Eola1 (Protein EOLA1) in Mus musculus

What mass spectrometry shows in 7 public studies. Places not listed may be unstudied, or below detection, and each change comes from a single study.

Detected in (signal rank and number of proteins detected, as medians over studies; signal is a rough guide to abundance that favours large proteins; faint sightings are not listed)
Hepa 1-6 cells; #4700 of 7800 (1 study)
embryonic fibroblasts; #4900 of 8000 (2 studies, 4900 to 5000)

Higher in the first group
FOXO inhibitor vs none, both with L-carnitine under mTOR inhibitor for 5 days [single pre-implantation mouse embryos]: 1.6-fold (n=5)
postnatal day 15 vs day 10 [oocytes isolated from mouse ovaries]: 2.1-fold (n=6)
postnatal day 21 vs day 15 [oocytes isolated from mouse ovaries]: 1.9-fold (n=6)
Psmb7 knockout vs ROSA control knockout, untreated [RAW264.7-Dox-Cas9 mouse macrophage cells with Cas9 induced by doxycycline]: 2.2-fold (n=3)
Psmb7 knockout vs ROSA control knockout, both stimulated with LPS [RAW264.7-Dox-Cas9 mouse macrophage cells with Cas9 induced by doxycycline]: 3-fold (n=3)

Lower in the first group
4F mini-oocytes (day 21) vs in vivo fully grown oocytes [oocyte-like cells (mini-oocytes) induced in culture from mouse embryonic stem cells vs fully grown oocytes collected from ovaries of mice]: quantified only in In vivo oocytes (n=3)
8F mini-oocytes (day 21) vs in vivo fully grown oocytes [oocyte-like cells (mini-oocytes) induced in culture from mouse embryonic stem cells vs fully grown oocytes collected from ovaries of mice]: quantified only in In vivo oocytes (n=3)